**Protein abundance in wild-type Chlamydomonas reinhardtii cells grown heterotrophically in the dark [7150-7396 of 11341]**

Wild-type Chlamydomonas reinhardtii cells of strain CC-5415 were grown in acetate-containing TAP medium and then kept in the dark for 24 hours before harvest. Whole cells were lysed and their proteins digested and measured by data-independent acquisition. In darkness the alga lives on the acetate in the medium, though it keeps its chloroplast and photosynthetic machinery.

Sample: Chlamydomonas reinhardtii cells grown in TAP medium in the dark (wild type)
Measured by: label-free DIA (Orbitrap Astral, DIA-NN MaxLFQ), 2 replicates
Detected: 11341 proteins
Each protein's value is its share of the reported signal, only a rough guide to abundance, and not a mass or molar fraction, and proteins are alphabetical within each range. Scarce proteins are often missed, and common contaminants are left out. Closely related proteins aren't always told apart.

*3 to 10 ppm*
gene	name
CHLRE_01g001657v5	DUF4470 domain-containing protein
CHLRE_01g003487v5	BUD13 homolog
CHLRE_01g005550v5	ADP-ribosylation factor-like protein 2
CHLRE_01g011200v5	TAFII55 protein conserved region domain-containing protein
CHLRE_01g017450v5	DNA polymerase alpha subunit B
CHLRE_01g018350v5	Uncharacterized protein
CHLRE_01g021950v5	Dynein heavy chain
CHLRE_01g024400v5	Trafficking protein particle complex subunit 8
CHLRE_01g038800v5	Uncharacterized protein
CHLRE_01g043300v5	Uncharacterized protein
CHLRE_01g043700v5	Misato Segment II tubulin-like domain-containing protein
CHLRE_01g044550v5	Uncharacterized protein
CHLRE_01g045200v5	Allene oxide cyclase barrel-like domain-containing protein
CHLRE_02g078858v5	Presenilin
CHLRE_02g080250v5	Fanciful K+ uptake-b family transporter
CHLRE_02g084200v5	Uncharacterized protein
CHLRE_02g089000v5	Uncharacterized protein
CHLRE_02g091200v5	homogentisate 1,2-dioxygenase
CHLRE_02g094900v5	Uncharacterized protein
CHLRE_02g095050v5	Telomeric single stranded DNA binding POT1/Cdc13 domain-containing protein
CHLRE_02g095148v5	Uncharacterized protein
CHLRE_02g096850v5	Transmembrane protein 208
CHLRE_02g105150v5	Arginine decarboxylase
CHLRE_02g105200v5	Saposin B-type domain-containing protein
CHLRE_02g107900v5	Uncharacterized protein
CHLRE_02g119050v5	protein-S-isoprenylcysteine alpha-carbonyl methylesterase
CHLRE_02g143600v5	SAC3/GANP/THP3 conserved domain-containing protein
CHLRE_02g144400v5	Ribosomal protein S12, mitochondrial
CHLRE_03g145307v5	Uncharacterized protein
CHLRE_03g145647v5	Uncharacterized protein
CHLRE_03g145767v5	3'-5' exonuclease domain-containing protein
CHLRE_03g145787v5	Uncharacterized protein
CHLRE_03g146087v5	Fe2OG dioxygenase domain-containing protein
CHLRE_03g149450v5	CASTOR/POLLUX/SYM8 ion channel conserved domain-containing protein
CHLRE_03g153100v5	Uncharacterized protein
CHLRE_03g154850v5	Ubiquinone biosynthesis protein COQ4 homolog, mitochondrial
CHLRE_03g157200v5	Protein kinase domain-containing protein
CHLRE_03g165400v5	Uncharacterized protein
CHLRE_03g168400v5	Uncharacterized protein
CHLRE_03g168650v5	RNA polymerase II-associated protein 1 C-terminal domain-containing protein
CHLRE_03g170550v5	Sfi1 spindle body domain-containing protein
CHLRE_03g171461v5	Radical S-adenosyl methionine domain-containing protein 1, mitochondrial
CHLRE_03g173200v5	Sulfhydryl oxidase
CHLRE_03g176350v5	Plastid lipid-associated protein/fibrillin conserved domain-containing protein
CHLRE_03g184450v5	Protein kinase domain-containing protein
CHLRE_03g186500v5	histone acetyltransferase
CHLRE_03g187650v5	Vitamin B6 photo-protection and homoeostasis-domain-containing protein
CHLRE_03g190550v5	Mediator of RNA polymerase II transcription subunit 14
CHLRE_03g196000v5	Elongator complex protein 4
CHLRE_03g201250v5	G-patch domain-containing protein
CHLRE_03g205361v5	Uncharacterized protein
CHLRE_03g206705v5	O-fucosyltransferase family protein
CHLRE_03g207950v5	RNA polymerase I-specific transcription initiation factor RRN3
CHLRE_03g212865v5	Uncharacterized protein
CHLRE_04g217100v5	Uncharacterized protein
CHLRE_04g217931v5	procollagen-proline 4-dioxygenase
CHLRE_04g218450v5	Glycosyltransferase family 92 protein
CHLRE_04g221950v5	Uncharacterized protein
CHLRE_04g222100v5	Transcription initiation factor TFIID subunit 13
CHLRE_04g229550v5	SRCR domain-containing protein
CHLRE_05g234647v5	HD/PDEase domain-containing protein
CHLRE_06g253051v5	Uncharacterized protein
CHLRE_06g256700v5	Helicase ATP-binding domain-containing protein
CHLRE_06g269801v5	Protein kinase domain-containing protein
CHLRE_06g273800v5	Tr-type G domain-containing protein
CHLRE_06g278124v5	CNH domain-containing protein
CHLRE_06g278451v5	Protein-serine/threonine kinase
CHLRE_06g285200v5	Uncharacterized protein
CHLRE_06g289450v5	UDENN domain-containing protein
CHLRE_06g290800v5	Trimethylguanosine synthase
CHLRE_06g292600v5	Uncharacterized protein
CHLRE_06g292950v5	DNA polymerase delta subunit 4
CHLRE_06g293100v5	t-SNARE coiled-coil homology domain-containing protein
CHLRE_06g295050v5	F-box domain-containing protein
CHLRE_06g297200v5	Flagellar associated protein
CHLRE_06g303171v5	Uncharacterized protein
CHLRE_06g307300v5	ADP/ATP translocase
CHLRE_06g311050v5	3-methyl-2-oxobutanoate dehydrogenase (2-methylpropanoyl-transferring)
CHLRE_07g325732v5	Uncharacterized protein
CHLRE_07g325749v5	Uncharacterized protein
CHLRE_07g331600v5	Uncharacterized protein
CHLRE_07g331850v5	Uncharacterized protein
CHLRE_07g332650v5	Major facilitator superfamily (MFS) profile domain-containing protein
CHLRE_07g340600v5	Mitochondrial carrier protein
CHLRE_07g341700v5	Protein kinase domain-containing protein
CHLRE_07g345700v5	Coenzyme Q-binding protein COQ10 START domain-containing protein
CHLRE_07g346150v5	Uncharacterized protein
CHLRE_07g350350v5	Uncharacterized protein
CHLRE_07g354250v5	Phosphoglycerate kinase
CHLRE_08g358574v5	Uncharacterized protein
CHLRE_08g360564v5	ERD4-related membrane protein
CHLRE_08g361300v5	Sulfotransferase
CHLRE_08g364050v5	Uncharacterized protein
CHLRE_08g369600v5	Protein DETOXIFICATION
CHLRE_08g374050v5	DNA polymerase delta small subunit
CHLRE_08g376200v5	Uncharacterized protein
CHLRE_08g378700v5	Uncharacterized protein
CHLRE_08g379300v5	Transmembrane protein 135 N-terminal domain-containing protein
CHLRE_09g390678v5	Protein-serine/threonine phosphatase
CHLRE_09g392050v5	Uncharacterized protein
CHLRE_09g396512v5	Uncharacterized protein
CHLRE_09g399402v5	Cytochrome P450
CHLRE_09g401478v5	Ubiquinone biosynthesis protein
CHLRE_09g402051v5	Chloride channel protein
CHLRE_09g404200v5	Uncharacterized protein
CHLRE_10g425100v5	Patatin
CHLRE_10g426750v5	Uncharacterized protein
CHLRE_10g430850v5	Uncharacterized protein
CHLRE_10g430900v5	Gamma tubulin complex component C-terminal domain-containing protein
CHLRE_10g436850v5	Uncharacterized protein
CHLRE_10g439750v5	Uncharacterized protein
CHLRE_10g441300v5	AP2/ERF domain-containing protein
CHLRE_10g441850v5	Uncharacterized protein
CHLRE_10g449200v5	U-box domain-containing protein
CHLRE_10g450650v5	C2 domain-containing protein
CHLRE_10g453807v5	PDZ domain-containing protein
CHLRE_10g456150v5	AB hydrolase-1 domain-containing protein
CHLRE_10g456600v5	Uncharacterized protein
CHLRE_10g462500v5	Pseudouridine synthase RsuA/RluA-like domain-containing protein
CHLRE_10g463600v5	sn-1-specific diacylglycerol lipase
CHLRE_11g467580v5	Uncharacterized protein
CHLRE_11g467666v5	Glycosyl transferase CAP10 domain-containing protein
CHLRE_11g467691v5	Uncharacterized protein
CHLRE_11g467752v5	Uncharacterized protein
CHLRE_11g467800v5	Uncharacterized protein
CHLRE_11g476700v5	Purple acid phosphatase
CHLRE_11g477050v5	Uncharacterized protein
CHLRE_11g480551v5	Uncharacterized protein
CHLRE_11g482850v5	TPX2 C-terminal domain-containing protein
CHLRE_11g483400v5	EGF-like domain-containing protein
CHLRE_12g489250v5	Uncharacterized protein
CHLRE_12g490050v5	Sugar phosphate transporter domain-containing protein
CHLRE_12g492850v5	Uncharacterized protein
CHLRE_12g497100v5	Uncharacterized protein
CHLRE_12g506600v5	LNS2/PITP domain-containing protein
CHLRE_12g528250v5	Uncharacterized protein
CHLRE_12g530900v5	Uncharacterized protein
CHLRE_12g544200v5	Peptidyl-prolyl cis-trans isomerase
CHLRE_12g545000v5	Uncharacterized protein
CHLRE_12g546100v5	Kinesin motor domain-containing protein
CHLRE_12g547750v5	O-phosphoseryl-tRNA(Sec) selenium transferase
CHLRE_12g548250v5	FHA domain-containing protein
CHLRE_12g552050v5	Right handed beta helix domain-containing protein
CHLRE_12g555378v5	Uncharacterized protein
CHLRE_12g556750v5	Uncharacterized protein
CHLRE_13g562200v5	Uncharacterized protein
CHLRE_13g563500v5	Pyrrolo-quinoline quinone repeat domain-containing protein
CHLRE_13g566750v5	Coenzyme Q-binding protein COQ10 START domain-containing protein
CHLRE_13g572050v5	Uncharacterized protein
CHLRE_13g578600v5	Uncharacterized protein
CHLRE_13g580750v5	RING-type E3 ubiquitin transferase
CHLRE_13g582650v5	Protein kinase domain-containing protein
CHLRE_13g583935v5	Uncharacterized protein
CHLRE_13g589500v5	Protein kinase domain-containing protein
CHLRE_13g591750v5	Uncharacterized protein
CHLRE_13g603250v5	Tbc2 translation factor, chloroplastic
CHLRE_13g605800v5	HSA domain-containing protein
CHLRE_14g609600v5	Uncharacterized protein
CHLRE_14g610050v5	Uncharacterized protein
CHLRE_14g611400v5	Uncharacterized protein
CHLRE_14g612950v5	Guanylate cyclase domain-containing protein
CHLRE_14g628000v5	tRNA-5-taurinomethyluridine 2-sulfurtransferase
CHLRE_14g630811v5	Uncharacterized protein
CHLRE_15g635800v5	Structural maintenance of chromosomes protein
CHLRE_15g636450v5	RNA methyltransferase
CHLRE_15g639500v5	Uncharacterized protein
CHLRE_15g641850v5	Uncharacterized protein
CHLRE_15g643503v5	histidine kinase
CHLRE_16g650350v5	Helicase-associated domain-containing protein
CHLRE_16g656700v5	Kinesin-like protein
CHLRE_16g661300v5	Globin
CHLRE_16g664250v5	cysteine synthase
CHLRE_16g666000v5	Snurportin-1
CHLRE_16g666500v5	Uncharacterized protein
CHLRE_16g668700v5	Uncharacterized protein
CHLRE_16g672753v5	MAT1 centre domain-containing protein
CHLRE_16g674739v5	Abscisic acid G-protein coupled receptor-like domain-containing protein
CHLRE_16g675900v5	Diaminopimelate decarboxylase
CHLRE_16g676050v5	Actin-related protein 3
CHLRE_16g678452v5	Uncharacterized protein
CHLRE_16g680566v5	PPM-type phosphatase domain-containing protein
CHLRE_16g690950v5	Pyrrolo-quinoline quinone repeat domain-containing protein
CHLRE_16g691050v5	BRX domain-containing protein
CHLRE_17g709000v5	Uncharacterized protein
CHLRE_17g710000v5	Protein kinase domain-containing protein
CHLRE_17g719600v5	Uncharacterized protein
CHLRE_17g726200v5	Uncharacterized protein
CHLRE_17g729700v5	Trafficking protein particle complex subunit 11 domain-containing protein
CHLRE_17g734596v5	Uncharacterized protein
CHLRE_17g738150v5	ERD4-related membrane protein
CHLRE_17g747447v5	Uncharacterized protein
CHLRE_19g751297v5	Uncharacterized protein
CHLRE_50g761497v5	Magnesium transporter
Cre07.g800855_4532.1.p	
Cre12.g801394_4532.1.p	
Cre16.g801885_4532.1.p	
SUVH3	Histone-lysine N-methyltransferase, H3 lysine-9 specific SUVH3

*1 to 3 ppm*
gene_name	name
CHLRE_01g015700v5	Methyltransferase type 11 domain-containing protein
CHLRE_01g018400v5	Uncharacterized protein
CHLRE_01g023100v5	AP2/ERF domain-containing protein
CHLRE_01g038151v5	Bromo domain-containing protein
CHLRE_01g038700v5	Chloride channel protein
CHLRE_02g076000v5	non-specific serine/threonine protein kinase
CHLRE_02g091350v5	Uncharacterized protein
CHLRE_02g103350v5	Amidase domain-containing protein
CHLRE_02g105350v5	Transmembrane protein 184C
CHLRE_02g107350v5	AAA+ ATPase domain-containing protein
CHLRE_03g164500v5	Transmembrane protein 186
CHLRE_03g171179v5	Gfd2/YDR514C-like C-terminal domain-containing protein
CHLRE_03g180550v5	5'-nucleotidase
CHLRE_03g202897v5	UBC core domain-containing protein
CHLRE_04g232006v5	Nucleotide-diphospho-sugar transferase domain-containing protein
CHLRE_06g261200v5	Fatty acid hydroxylase domain-containing protein
CHLRE_06g278237v5	Uncharacterized protein
CHLRE_06g291800v5	4-hydroxybenzoate polyprenyltransferase, mitochondrial
CHLRE_07g315000v5	Uncharacterized protein
CHLRE_07g317100v5	Uncharacterized protein
CHLRE_07g325728v5	VOC domain-containing protein
CHLRE_07g325730v5	Uncharacterized protein
CHLRE_07g330500v5	Uncharacterized protein
CHLRE_07g345350v5	Uncharacterized protein
CHLRE_07g347750v5	Nucleotide-diphospho-sugar transferase domain-containing protein
CHLRE_08g380600v5	Protein kinase domain-containing protein
CHLRE_08g385400v5	asparaginase
CHLRE_09g413850v5	Glycosyl transferase CAP10 domain-containing protein
CHLRE_10g421050v5	Tyrosine-protein kinase ephrin type A/B receptor-like domain-containing protein
CHLRE_10g444900v5	Protein DETOXIFICATION
CHLRE_10g447550v5	Mannosylglycerate hydrolase MGH1-like glycoside hydrolase domain-containing protein
CHLRE_11g476250v5	RING-type E3 ubiquitin transferase
CHLRE_12g486900v5	tRNA-dihydrouridine(16/17) synthase [NAD(P)(+)]
CHLRE_12g533950v5	Cobalt transport protein
CHLRE_12g555650v5	Nucleotide-diphospho-sugar transferase domain-containing protein
CHLRE_13g570200v5	Uncharacterized protein
CHLRE_13g586250v5	Dephospho-CoA kinase
CHLRE_14g623150v5	Cleavage/polyadenylation specificity factor A subunit N-terminal domain-containing protein
CHLRE_15g635350v5	type I protein arginine methyltransferase
CHLRE_16g652650v5	Uncharacterized protein
CHLRE_16g658600v5	Kinetochore protein SPC25
CHLRE_16g675301v5	Uncharacterized protein
CHLRE_16g682600v5	Ion channel POLLUX
CHLRE_16g690200v5	Mitochondrial translocase
CHLRE_16g693204v5	EF-hand domain-containing protein
CHLRE_17g734050v5	TFIIS N-terminal domain-containing protein
CHLRE_17g741300v5	Uncharacterized protein
CHLRE_17g746697v5	Uncharacterized protein
Cre04.g800477_4532.1.p	
Cre09.g390023_4532.1.p	